**Solanum lycopersicum sodb Superoxide dismutase**

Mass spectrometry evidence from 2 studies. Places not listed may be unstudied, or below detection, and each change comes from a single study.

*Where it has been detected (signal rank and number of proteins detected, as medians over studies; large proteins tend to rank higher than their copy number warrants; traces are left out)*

- xylem sap	rank 110 of 300 (1 study)
- xylem sap (Solanum lycopersicum with Fusarium oxysporum)	rank 160 of 290 (1 study)

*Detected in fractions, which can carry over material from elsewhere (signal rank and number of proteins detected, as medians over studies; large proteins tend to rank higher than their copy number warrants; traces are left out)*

- phloem exudate	rank 93 of 1900 (1 study)